**Scaf8 SR-related and CTD-associated factor 8 in Mus musculus [Q6DID3]**

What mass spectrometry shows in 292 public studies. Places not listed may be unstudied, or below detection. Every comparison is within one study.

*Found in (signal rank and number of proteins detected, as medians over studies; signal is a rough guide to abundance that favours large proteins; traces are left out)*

MH22a cells	no. 830 of 6300 (1 study)
dendritic cells	no. 300 of 560 (1 study)
cardiomyocytes	no. 950 of 5500 (1 study)
embryo head	no. 1200 of 7400 (1 study)
Paneth cells	no. 980 of 4600 (1 study)
C2C12 cells	no. 1200 of 6100 (2 studies, 750 to 1700)
Paneth cells (Mus musculus with Salmonella enterica)	no. 1100 of 4600 (1 study)
Th17 cells	no. 1300 of 6000 (1 study)
spinal cord neural stem cells	no. 1200 of 5400 (1 study)
hepatoma cells	no. 1700 of 8600 (1 study)
spinal cord stem cell cultures	no. 1300 of 4900 (1 study)
E0771 cells	no. 1500 of 6000 (1 study)
spermatocytes	no. 1600 of 7000 (1 study)
bone marrow inflammatory monocytes	no. 1600 of 6700 (1 study)
Th2 cells	no. 1700 of 7200 (2 studies, 1500 to 1800)
neocortex	no. 1400 of 5100 (1 study)
somites	no. 1800 of 7500 (1 study)
anterior presomitic mesoderm	no. 1800 of 7500 (1 study)
B cells	no. 1700 of 6000 (3 studies, 1200 to 2400)
posterior presomitic mesoderm	no. 1900 of 7400 (1 study)
microglia	no. 1800 of 6300 (7 studies, 1400 to 5200)
cortical cultures	no. 760 of 1100 (1 study)
spermatogonia	no. 1800 of 5900 (2 studies, 1500 to 2000)
spleen B cells	no. 1800 of 5900 (2 studies, 1600 to 2100)
activated CD4+ T cells	no. 1600 of 4600 (2 studies, 1300 to 1900)
bone marrow pro/pre-B cells	no. 1600 of 4200 (1 study)
KP-1 cells	no. 1500 of 3600 (1 study)
embryonic cerebral cortex	no. 1900 of 6200 (2 studies, 1600 to 2300)
marginal zone B cells	no. 1700 of 4900 (1 study)
splenic marginal zone B cells	no. 1700 of 4900 (1 study)
KPK cells	no. 1500 of 3700 (1 study)
spinal cord macrophages	no. 2300 of 8400 (1 study)
CD4+ T cells	no. 2100 of 7100 (7 studies, 1600 to 3700)
thymus	no. 2300 of 7800 (3 studies, 1600 to 3800)
lung tumor	no. 1700 of 4400 (1 study)
naive CD4+ T cells	no. 1700 of 4200 (2 studies, 1500 to 1900)
activated B cells	no. 2300 of 7800 (2 studies, 2200 to 2400)
CGR8 cells	no. 2100 of 6000 (1 study)
cortical neurons (Mus musculus with West Nile virus)	no. 1900 of 4800 (1 study)
intestinal organoids	no. 1800 of 4600 (3 studies, 1200 to 3000)
hepatocytes	no. 2200 of 6600 (3 studies, 2000 to 2700)
spleen	no. 2400 of 7800 (8 studies, middle half 2100 to 2800)
blood myeloid cells	no. 2100 of 6000 (1 study)
retina	no. 1900 of 4600 (8 studies, middle half 1600 to 2200)
ML-1 cells	no. 2300 of 7000 (1 study)
fibroblasts	no. 2200 of 6400 (2 studies, 1900 to 2500)
NIH-3T3 cells	no. 2200 of 6200 (4 studies, 370 to 2400)
neural stem cells	no. 2200 of 6000 (2 studies, 1300 to 3100)
Hoxb8 progenitor cells	no. 1900 of 4800 (1 study)
head	no. 2200 of 5800 (1 study)
colon epithelial cells	no. 2400 of 6800 (3 studies, 2200 to 2900)
kidney medullary cells	no. 1900 of 4200 (1 study)
blastocyst	no. 2000 of 4400 (3 studies, 1900 to 2500)
γδT17 cells	no. 2300 of 6100 (1 study)
Pfa1 embryonic fibroblasts	no. 1600 of 2800 (1 study)
T cells	no. 2500 of 6800 (2 studies, 1900 to 3000)
CD8+ T cells	no. 2500 of 6800 (12 studies, middle half 2000 to 2700)
Ba/F3 cells	no. 2200 of 5300 (2 studies, 1600 to 2800)
pluripotent stem cells	no. 2500 of 7000 (1 study)
ovary	no. 2600 of 6900 (2 studies, 2200 to 3000)
primary myoblasts	no. 2400 of 6000 (1 study)
tenocytes	no. 2500 of 6200 (1 study)
heart	no. 2500 of 6200 (4 studies, 1700 to 4400)
BMA3.1A7 cells	no. 2300 of 5500 (1 study)
muscle stem cells	no. 2500 of 5900 (2 studies, 2200 to 2700)
colon (Mus musculus with Citrobacter rodentium)	no. 2200 of 4700 (1 study)
dentate gyrus granule cell layer	no. 2000 of 3700 (1 study)
naive CD8+ T cells	no. 2300 of 4700 (2 studies, 2000 to 2600)
Hoxb8-derived neutrophils	no. 2100 of 3900 (1 study)
round spermatids	no. 2600 of 6100 (2 studies, 2400 to 2900)
embryonic stem cells	no. 2400 of 5000 (23 studies, middle half 1900 to 2700)
AML cells	no. 2500 of 5600 (1 study)
gastruloids	no. 2500 of 5000 (1 study)
immortalized macrophages	no. 2400 of 4900 (1 study)
MutuDC cells	no. 2800 of 6400 (1 study)
T-cell blasts	no. 2200 of 4100 (1 study)
hematopoietic progenitor cells	no. 2900 of 6600 (1 study)
LM3 cells	no. 2700 of 5800 (1 study)
lymph node T cells	no. 3000 of 7000 (1 study)
AML12 cells	no. 2200 of 3700 (1 study)
embryo	no. 2700 of 5700 (1 study)
cerebellum	no. 2800 of 6300 (6 studies, 1600 to 3600)
mIMCD-3 cells	no. 2600 of 5100 (2 studies, 2500 to 2600)
natural killer cells	no. 2400 of 4600 (2 studies, 2100 to 2800)
embryonic fibroblasts	no. 2900 of 6400 (17 studies, middle half 2400 to 3600)
induced regulatory T cells	no. 2200 of 3800 (1 study)
neuroblastoma tumor	no. 3300 of 8200 (2 studies, 3000 to 3600)
B16-F10 cells	no. 3200 of 7400 (1 study)
bEnd.3 cells	no. 2700 of 5300 (2 studies, 1700 to 3700)
skeletal muscle	no. 3000 of 6500 (3 studies, 2200 to 4600)
LLC cells	no. 2800 of 5500 (1 study)
late 1-cell embryo	no. 2700 of 5200 (2 studies, 2200 to 3300)
Hepa 1-6 cells	no. 3300 of 7800 (1 study)
dentate gyrus	no. 2600 of 4700 (1 study)
cytotoxic T cells	no. 3100 of 6600 (5 studies, 2500 to 4600)
small cell lung cancer cells	no. 2900 of 5700 (1 study)
blood progenitor cells	no. 3500 of 8300 (1 study)
spleen T cells	no. 2200 of 3300 (1 study)
colon	no. 3600 of 8800 (3 studies, 3300 to 4200)
nucleus pulposus	no. 2500 of 4300 (1 study)
pancreatic islets	no. 3300 of 7200 (4 studies, 1900 to 5000)
cerebral cortex	no. 3200 of 6800 (7 studies, 1400 to 5200)
lung	no. 3500 of 7900 (7 studies, 1500 to 5200)
MIN6 cells	no. 3600 of 8300 (1 study)
skin fibroblasts	no. 2900 of 5400 (1 study)
astrocytes	no. 3200 of 6800 (2 studies, 3100 to 3400)
femur	no. 3100 of 6200 (1 study)
cortical neurons	no. 3000 of 5800 (6 studies, 1700 to 4700)
pancreatic cancer cells	no. 3400 of 7100 (1 study)
intestine	no. 3500 of 7800 (2 studies, 2100 to 5000)
lung adenocarcinoma cells	no. 3000 of 5500 (1 study)
macrophages	no. 3000 of 5500 (2 studies, 2200 to 3800)
B16 cells	no. 3100 of 5600 (1 study)
RAW264.7 cells	no. 3000 of 5100 (4 studies, 1700 to 3300)
IMG microglial cells	no. 3700 of 7700 (2 studies, 3400 to 3900)
activated splenocytes	no. 3000 of 5000 (1 study)
J774A.1 cells	no. 3200 of 5900 (1 study)
immortalized bone marrow-derived macrophages	no. 3000 of 5100 (3 studies, 1900 to 3400)
primary neurons	no. 4100 of 9200 (1 study)
preosteoclasts	no. 3200 of 5600 (1 study)
iKras PDAC cells	no. 3000 of 5100 (1 study)
stomach	no. 3800 of 8000 (2 studies, 2900 to 4700)
lung fibroblasts	no. 3600 of 7100 (1 study)
gonadal white adipocytes	no. 3800 of 7600 (1 study)
bone marrow-derived macrophages	no. 3500 of 6300 (5 studies, 1500 to 5500)
liver	no. 3400 of 6000 (18 studies, middle half 2900 to 3800)
midbrain	no. 3100 of 5100 (1 study)
forebrain excitatory neurons	no. 3000 of 4700 (1 study)
pelvis	no. 3500 of 6100 (1 study)
colon epithelium (Mus musculus with Citrobacter rodentium)	no. 3500 of 6300 (1 study)
cardiac outflow tract	no. 3500 of 6200 (1 study)
brain	no. 3900 of 7600 (10 studies, middle half 3400 to 4700)
testis	no. 4100 of 8400 (3 studies, 2800 to 5600)
pancreas	no. 3900 of 7400 (2 studies, 3600 to 4200)
hippocampus	no. 3900 of 7300 (6 studies, 2000 to 4200)
cultured microglia	no. 3800 of 7000 (1 study)
thalamus	no. 4300 of 8800 (1 study)
hypothalamus	no. 3800 of 6700 (2 studies, 3700 to 3900)
forebrain	no. 4000 of 7600 (1 study)
mast cells	no. 3800 of 6600 (1 study)
podocytes	no. 4000 of 7400 (1 study)
visceral adipose tissue	no. 3800 of 6400 (2 studies, 2100 to 5500)
late 2-cell embryo	no. 3500 of 5200 (2 studies)
forearm bone	no. 3900 of 6400 (1 study)
glomeruli	no. 4800 of 9700 (1 study)
liver sinusoidal endothelial cells	no. 4200 of 6500 (1 study)
BV-2 cells	no. 4100 of 6200 (3 studies, 2700 to 4200)
adipose tissue	no. 4300 of 6500 (1 study)
striatum	no. 4400 of 6500 (3 studies, 3100 to 4700)
glomerulus	no. 4400 of 6300 (3 studies, 3900 to 4600)
intestinal epithelial cells	no. 4800 of 7300 (1 study)
subcutaneous adipose tissue	no. 5400 of 8700 (1 study)
brown adipose tissue	no. 5300 of 7900 (1 study)
large intestine	no. 5100 of 7300 (1 study)
kidney glomerulus	no. 6000 of 8800 (1 study)

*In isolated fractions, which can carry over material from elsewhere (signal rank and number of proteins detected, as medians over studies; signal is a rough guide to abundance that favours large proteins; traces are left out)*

C2C12 cells, nucleus	no. 550 of 5800 (1 study)
C2C12 cells, cytoplasm	no. 740 of 6900 (1 study)
embryonic stem cells, nuclear extract	no. 780 of 3800 (1 study)
RAW264.7 cells, phagosomes	no. 710 of 2800 (1 study)
early differentiated embryonic stem cells, chromatin	no. 890 of 4200 (1 study)
embryonic stem cells, chromatin	no. 860 of 3500 (3 studies, 860 to 910)
brain, pericentric heterochromatin	no. 780 of 2800 (1 study)
epiblast stem cells, chromatin	no. 950 of 4000 (1 study)
pluripotent stem cells, chromatin	no. 1100 of 5600 (1 study)
embryonic stem cells, nucleus	no. 1300 of 6700 (1 study)
bone marrow, cytoplasm	no. 1800 of 8000 (1 study)

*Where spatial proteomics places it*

nucleus, non-chromatin	E14TG2a cells

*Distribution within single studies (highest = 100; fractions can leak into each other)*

thymus 100, spleen 43
blastocyst 100, late 1-cell embryo 75, MII oocytes 58, morula 54, down to late 2-cell embryo 27
microglia 100, cultured microglia 23, BV-2 cells 22

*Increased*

blastocyst vs full-grown oocyte [blastocysts from C57BL/6J female x PWK/PhJ male mice, cultured in vitro from 8-cell embryos vs full-grown oocytes of C57BL/6J female mice]: quantified only in Blastocyst (n=2)
96 h vs 0 h [mouse embryonic stem cell-derived gastruloids]: 1.5-fold (n=3)
wild-type Citrobacter rodentium infection vs uninfected [intestinal epithelial cells isolated from the colon of mice]: 1.6-fold (n=2)
14-week-old vs 4-week-old females [sciatic nerve of C57BL/6J mice]: 2.5-fold (n=3)

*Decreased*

Compound 27 Elovl1 inhibitor (7 days) vs vehicle [membrane fraction of bone marrow cells from INR leukemic mice co-cultured with bone marrow endothelial cells]: 1.6-fold (n=3)
NMDA-induced chemical LTD vs untreated [primary cortical neurons cultured from E16.5 C57BL/6 mouse embryos]: 1.5-fold (n=4)
CYLD-deficient vs wild-type, day 3 of reprogramming [mouse embryonic fibroblasts and early iPSC colonies during reprogramming with Yamanaka factors]: 1.5-fold (n=3)
4 weeks vs 1 week of age [kidney of C57BL/6J mice]: 1.7-fold (n=10)
late 2-cell embryo vs late 1-cell embryo [mouse oocytes and preimplantation embryos]: 2.5-fold (n=3)
valinomycin vs vehicle [mouse NIH-3T3 fibroblasts]: 2.5-fold (n=3)
24 h 2D culture of primary hepatocytes vs whole liver [primary hepatocytes isolated from liver of adult male C57BL/6NTac mice and 2D-cultured vs liver of adult male C57BL/6NTac mice]: 1.9-fold (n=8)

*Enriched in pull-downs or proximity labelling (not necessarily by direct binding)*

Klf2 pull-down vs control pull-down [nuclear extracts of mouse embryonic stem cells incubated with beads]: 3-fold (n=2, technical repeats)
BMAL1 pull-down vs IgG control, ZT7 [chromatin immunoprecipitates from formaldehyde-crosslinked lung of C57BL/6N mice]: 2.1-fold (n=3)

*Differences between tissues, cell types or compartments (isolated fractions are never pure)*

cerebellum vs frontal cortex [Mus musculus]: 1.6-fold higher (n=8)
dentate gyrus granule cells vs CA pyramidal cells [Mus musculus]: 2.3-fold higher (n=2)
nucleus vs cytosol [mouse neural stem cells]: 1.7-fold higher (n=4)
thymus vs spleen [Mus musculus]: 2-fold higher (n=3)